# Homo sapiens URB2 – Unhealthy ribosome biogenesis protein 2 homolog (entries 1 to 228 of 456)

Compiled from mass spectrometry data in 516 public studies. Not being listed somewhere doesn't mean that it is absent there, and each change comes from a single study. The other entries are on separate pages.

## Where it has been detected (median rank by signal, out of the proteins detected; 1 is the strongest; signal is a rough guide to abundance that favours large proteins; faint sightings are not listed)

D283 Med cells | #740 of 9600 (1 study)
MDA-MB-231-LM2 cells | #670 of 5600 (1 study)
SK-BR-3 cells | #720 of 5600 (1 study)
OCI-Ly1 cells | #1000 of 7900 (1 study)
high-grade glioma | #570 of 2300 (1 study)
VM-Cub-1 cells | #630 of 2400 (1 study)
Flp-In T-REx 293 cells | #1300 of 8300 (1 study)
LM2 cells | #1300 of 7400 (1 study)
soleus muscle | #1200 of 5800 (1 study)
PSN1 cells | #1500 of 8900 (1 study)
LS180 cells | #1800 of 11000 (1 study)
NALM-6 cells | #1500 of 8100 (1 study)
KYSE-270 cells | #1500 of 8300 (1 study)
A549 cells (Homo sapiens with Human adenovirus C serotype 5) | #1400 of 5600 (1 study)
HT-1080 cells | #1700 of 8500 (2 studies, 1500 to 1900)
tumor pericytes | #1500 of 5600 (1 study)
cultured breast cell line | #1700 of 6900 (1 study)
HCT-15 cells | #1500 of 5400 (1 study)
A549 cells (Homo sapiens with Influenza A virus) | #1800 of 8600 (3 studies, 1800 to 3500)
SUM159PT cells | #1600 of 6000 (4 studies, 800 to 3500)
1321N1 cells | #2100 of 11000 (1 study)
TEX cells | #1700 of 6800 (1 study)
HL-60 cells | #1600 of 5700 (3 studies, 1300 to 1900)
RT-112 cells | #1100 of 2600 (1 study)
KBM-7 cells | #1900 of 7500 (1 study)
CD4+ T cells | #2000 of 7700 (2 studies, 1100 to 2800)
N/TERT-1 keratinocytes | #1800 of 6900 (1 study)
MDA-MB-468 cells | #1800 of 6700 (3 studies, 720 to 2000)
GP2d cells | #1800 of 6200 (1 study)
BT-474 cells | #2000 of 7700 (2 studies, 870 to 3100)
K029A cells | #1800 of 6600 (1 study)
MIA PaCa-2 cells | #1800 of 6100 (8 studies, middle half 1600 to 2000)
KM12L4a cells | #1700 of 5600 (1 study)
293T cells | #2100 of 7600 (1 study)
MEL202 R625G-DEG cells | #2100 of 7900 (1 study)
293T cells (Homo sapiens with Severe acute respiratory syndrome coronavirus 2) | #2100 of 7600 (1 study)
A673 cells | #1900 of 6300 (1 study)
SW1710 cells | #1200 of 2500 (1 study)
A549 cells (Homo sapiens with Influenza B virus) | #1800 of 5300 (1 study)
RKO cells | #2000 of 6500 (6 studies, 1300 to 2300)
HCCLM3 cells | #1900 of 5800 (1 study)
OVCAR-8 cells | #2100 of 6600 (1 study)
HEK293T cells | #2000 of 6300 (27 studies, middle half 1700 to 2600)
Huh7 cells (Homo sapiens with Severe acute respiratory syndrome coronavirus 2) | #2300 of 7600 (1 study)
SU.86.86 cells | #2300 of 7900 (1 study)
RD cells | #2300 of 7700 (2 studies)
trophectoderm-like cells | #2500 of 8600 (1 study)
MOLT-4 cells | #2000 of 5600 (2 studies, 1900 to 2100)
iPSC-derived midbrain progenitor cells | #2200 of 6700 (1 study)
Hs 578T cells | #2000 of 5800 (1 study)
HAP1 cells | #2200 of 7100 (10 studies, middle half 1700 to 2700)
JeKo-1 cells | #2000 of 5500 (1 study)
OE33 cells | #2000 of 5500 (1 study)
NCI-H1568 cells | #2300 of 7200 (1 study)
Flp-In 293 cells | #2400 of 7700 (1 study)
cultured cancer cells | #2500 of 8300 (1 study)
skeletal muscle fibers | #1400 of 2400 (1 study)
HT-29 cells | #2400 of 7500 (5 studies, 310 to 3400)
TIG-3 cells | #2300 of 6700 (1 study)
Kasumi-1 cells | #2000 of 5200 (2 studies, 1800 to 2300)
cultured adipocytes | #2200 of 6000 (1 study)
BE(2)-C cells | #2500 of 7400 (1 study)
SNU-C5 cells (Homo sapiens with Escherichia coli) | #2800 of 9100 (1 study)
cancer cell lines | #2400 of 6900 (2 studies, 1900 to 3000)
low-grade serous ovarian cancer cells | #1700 of 3400 (1 study)
SNU-C5 cells | #2700 of 8000 (1 study)
RC-K8 cells | #2600 of 7800 (1 study)
T47D cells | #2400 of 6200 (2 studies, 850 to 3900)
1BR3-hTERT cells | #2600 of 7400 (1 study)
K562 cells | #2400 of 6500 (18 studies, middle half 1900 to 3100)
Jurkat cells | #2500 of 6800 (11 studies, middle half 2300 to 3200)
induced pluripotent stem cells | #2700 of 7800 (13 studies, middle half 2300 to 3800)
T24 cells | #2700 of 7700 (2 studies, 1900 to 3400)
HEK293 cells | #2600 of 7100 (29 studies, middle half 2300 to 3100)
CD8+ CAR-T cells | #2500 of 6400 (1 study)
KM12 cells | #2300 of 5500 (2 studies, 1700 to 2800)
LP-1 cells | #2800 of 8100 (1 study)
RH36 cells | #2000 of 4300 (1 study)
Huh7 cells (Homo sapiens with MERS coronavirus) | #2600 of 6900 (1 study)
MDA-MB-231 cells | #2500 of 6500 (12 studies, middle half 2000 to 2800)
iPSC-derived macrophages | #3000 of 9100 (1 study)
SK-MEL-28 cells | #3300 of 11000 (1 study)
Ramos cells | #2500 of 6600 (1 study)
LS1034 cells | #2800 of 7900 (1 study)
KG-1 cells | #2400 of 6000 (1 study)
ML-2 cells | #2400 of 5800 (1 study)
HCT116 cells | #2500 of 6100 (22 studies, middle half 2000 to 2900)
acute myeloid leukemia cells | #2100 of 4300 (1 study)
pancreatic cancer cells | #2700 of 7000 (2 studies, 2000 to 3300)
JJN-3 cells | #2900 of 8400 (1 study)
NCI-H929 cells | #2900 of 8500 (1 study)
NB1 cells | #2900 of 8300 (2 studies, 2800 to 3000)
HEK293T cells (Homo sapiens with Severe acute respiratory syndrome coronavirus 2) | #2300 of 5200 (1 study)
neuroblastoma cells | #2000 of 3800 (1 study)
kidney tubular epithelial cells | #3100 of 9200 (1 study)
iPSC-derived neural cells | #2900 of 8300 (1 study)
MO3.13 cells | #1800 of 3200 (1 study)
SW620 cells | #2700 of 6800 (3 studies, 2300 to 3400)
OV231 cells | #2700 of 7200 (1 study)
proximal tubular epithelial cells | #2600 of 6400 (1 study)
SW480 cells | #2700 of 6900 (7 studies, 2100 to 3900)
LM3 cells | #2400 of 5300 (1 study)
PLB-985 cells | #2500 of 5900 (1 study)
NB4 cells | #2600 of 6000 (1 study)
SIG-M5 cells | #2500 of 5800 (1 study)
DU145 cells | #2600 of 6200 (2 studies, 2000 to 3200)
ovarian clear cell carcinoma cells | #2600 of 6100 (1 study)
HaCaT cells | #3100 of 8400 (3 studies, 2500 to 3600)
T-REx-293 cells | #2800 of 7100 (2 studies, 2600 to 3100)
embryonic stem cells | #2900 of 7200 (5 studies, 1500 to 4700)
HD-MB03 cells | #2200 of 4300 (2 studies, 1600 to 2800)
Huh7 cells | #2900 of 7500 (8 studies, middle half 2800 to 3200)
A431 cells | #3000 of 8000 (2 studies, 2200 to 3800)
NT2-D1 cells | #2400 of 4800 (1 study)
U-937 cells | #2700 of 6100 (4 studies, 1900 to 3300)
HaCaT cells (Homo sapiens with Human alphaherpesvirus 1) | #2600 of 5800 (1 study)
H460 cells | #2800 of 6500 (1 study)
Panc 10.05 cells | #2500 of 5500 (1 study)
SW1463 cells | #3200 of 8600 (1 study)
RS4;11 cells | #2600 of 5800 (1 study)
MOLM-13 cells | #3000 of 7600 (2 studies, 2800 to 3200)
urothelial cells (Homo sapiens with BK polyomavirus) | #3000 of 7500 (1 study)
U2OS cells | #2800 of 6700 (11 studies, middle half 2300 to 3600)
OCI-AML5 cells | #2700 of 5900 (1 study)
MEG-01 cells | #3000 of 7400 (1 study)
OPM-2 cells | #3200 of 8100 (1 study)
urothelial cells | #3000 of 7500 (1 study)
peripheral blood leukocytes | #2200 of 4100 (1 study)
HMC3 cells | #3200 of 8100 (2 studies, 2800 to 3500)
HMy2.C1R cells | #3100 of 7700 (1 study)
HepG2 cells | #3100 of 7700 (13 studies, middle half 3000 to 3400)
colorectal tumor | #3200 of 8000 (2 studies, 2300 to 4100)
OVCAR-3 cells | #3300 of 8700 (2 studies, 3300 to 3400)
BT-20 cells | #3200 of 8100 (1 study)
fibroblasts | #3100 of 7500 (2 studies, 1800 to 4400)
bladder cancer cell lines | #2500 of 4900 (1 study)
HFFF-TERT fibroblasts (Homo sapiens with human cytomegalovirus) | #2700 of 5800 (1 study)
OCI-AML2 cells | #2600 of 5200 (2 studies, 2200 to 3100)
BLM cells | #3200 of 7700 (1 study)
peripheral blood leukemia cells | #2700 of 5600 (3 studies, 2700 to 3200)
cancer-associated fibroblasts | #2900 of 6400 (1 study)
22Rv1 cells | #2900 of 6300 (4 studies, 2800 to 3300)
SK-MEL-147 cells | #3300 of 8000 (1 study)
MM6 cells | #2800 of 5900 (1 study)
MCF7 and T47D cells | #3200 of 7400 (1 study)
KG-1a cells | #2800 of 6000 (1 study)
mesenchymal stem cells | #2900 of 6300 (1 study)
AsPC-1 cells | #3000 of 6700 (1 study)
HEL92.1.7 cells | #2800 of 5800 (1 study)
glioma stem cells | #3400 of 8500 (2 studies, 3100 to 3800)
DLD-1 cells | #2800 of 5600 (6 studies, 1700 to 4600)
cervical squamous cell carcinoma cells | #3000 of 6300 (1 study)
A375 cells | #2900 of 6200 (9 studies, middle half 2400 to 3700)
MCF-7 cells | #3200 of 7200 (13 studies, middle half 2800 to 3700)
iPSC-derived cardiac cells | #3100 of 6800 (1 study)
LPS141 cells | #3000 of 6600 (1 study)
NCI-H1975 cells | #3300 of 7900 (1 study)
SD-1 cells | #2800 of 5700 (1 study)
naive pluripotent stem cells | #2500 of 4300 (1 study)
organotypic epidermis | #3100 of 6700 (1 study)
MV4-11 cells | #3200 of 7000 (4 studies, 2800 to 4400)
B cells | #2700 of 4900 (2 studies, 1400 to 4000)
gastric cancer cell lines | #3300 of 7500 (1 study)
SNU-423 cells | #3100 of 6600 (1 study)
LS174T cells | #3000 of 6000 (1 study)
A549 cells | #3300 of 7300 (18 studies, middle half 3000 to 4000)
IGROV1 cells | #2800 of 5200 (1 study)
ARPE-19 cells | #3500 of 8300 (1 study)
UT-7 cells | #3000 of 5900 (1 study)
Mono-Mac-6 cells | #3000 of 6000 (1 study)
renal proximal tubular epithelial cells (Homo sapiens with BK polyomavirus) | #3400 of 7500 (1 study)
Hep3B2.1-7 cells | #3200 of 6600 (1 study)
CD4+ CAR-T cells | #2800 of 5100 (1 study)
OCI-AML3 cells | #2800 of 5200 (2 studies, 2700 to 2900)
T-ALL cells | #3400 of 7500 (1 study)
SH-SY5Y cells | #3400 of 7500 (11 studies, middle half 3200 to 3900)
renal proximal tubular epithelial cells | #3400 of 7500 (1 study)
ES-2 cells | #2700 of 4800 (1 study)
brain microvascular endothelial cells | #2800 of 4900 (3 studies, 1500 to 3100)
H441 cells | #3500 of 7700 (2 studies, 3400 to 3500)
BT-549 cells | #3400 of 7200 (2 studies, 3300 to 3500)
HEK293 Flp-In cells | #3700 of 8400 (1 study)
WaGa cells (Homo sapiens with Merkel cell polyomavirus) | #2600 of 4200 (1 study)
SK-MEL-2 cells | #3200 of 6600 (1 study)
A375R cells | #3000 of 5600 (1 study)
A-498 cells | #3400 of 7400 (1 study)
peripheral blood AML blasts | #3000 of 5500 (1 study)
PC-3 cells | #3400 of 7200 (6 studies, 2300 to 5000)
EOL-1 cells | #3100 of 5900 (1 study)
A549 cells (Homo sapiens with Simian adenovirus Y25 with Severe acute respiratory syndrome coronavirus 2) | #3200 of 6400 (1 study)
HEL cells | #3000 of 5500 (1 study)
EA.hy926 cells | #3600 of 7900 (2 studies, 3500 to 3600)
UM-UC-3 cells | #2900 of 5200 (1 study)
Merkel cell carcinoma xenograft tumor (Homo sapiens with Mus musculus) | #4200 of 11000 (1 study)
A2780 cells | #3500 of 7300 (3 studies, 3400 to 4000)
Ewing sarcoma xenograft tumors (Homo sapiens with Mus musculus) | #3000 of 5600 (1 study)
ME-1 cells | #3100 of 5800 (1 study)
A549-ACE2 cells (Homo sapiens with Severe acute respiratory syndrome coronavirus 2) | #3100 of 5700 (2 studies, 2300 to 3800)
U1 cells (Homo sapiens with Human immunodeficiency virus 1) | #3300 of 6400 (1 study)
LNCaP cells | #3300 of 6400 (4 studies, 2700 to 4600)
colorectal cancer organoids | #3300 of 6300 (2 studies, 3200 to 3300)
iPSC-derived neuronal cells | #3600 of 7600 (1 study)
MCF10A cells | #3500 of 7200 (5 studies, 690 to 4400)
NLF cells | #2500 of 3600 (1 study)
KM12SM cells | #3400 of 6700 (1 study)
PeTa cells | #2500 of 3700 (1 study)
U-87 MG cells | #3700 of 7900 (2 studies, 3400 to 3900)
A549-ACE2 cells | #3100 of 5700 (2 studies, 2300 to 4000)
NCI-H23 cells | #3100 of 5400 (2 studies, 1600 to 4500)
dermal microvascular endothelial cells | #3400 of 6700 (2 studies, 3300 to 3600)
iPSC-derived cardioids | #2800 of 4600 (1 study)
T cells | #2600 of 4000 (1 study)
GAMG cells | #3500 of 7000 (2 studies, 3400 to 3600)
KM12C cells | #3500 of 6800 (1 study)
hTERT RPE-1 cells | #3700 of 7800 (2 studies, 2400 to 5100)
MM.1S cells | #3500 of 6800 (5 studies, 1400 to 4400)
breast tumor | #2900 of 4600 (1 study)
Calu-3 cells | #3700 of 7400 (2 studies, 3400 to 4000)
bone marrow plasma cells | #3300 of 5900 (1 study)
iPSC-derived endothelial cells | #3500 of 6700 (1 study)
SCaBER cells | #3200 of 5400 (1 study)
iPSC-derived neurons | #3900 of 8200 (2 studies, 2300 to 5500)
NIH:OVCAR-3 cells | #3000 of 4900 (1 study)
umbilical vein endothelial cells | #3500 of 6500 (1 study)
HPAC cells | #3400 of 6100 (1 study)
neural stem cells | #4000 of 8400 (2 studies, 3900 to 4200)
SKM-1 cells | #3400 of 6000 (1 study)
mobilized peripheral blood CD34+ cells | #4000 of 8300 (1 study)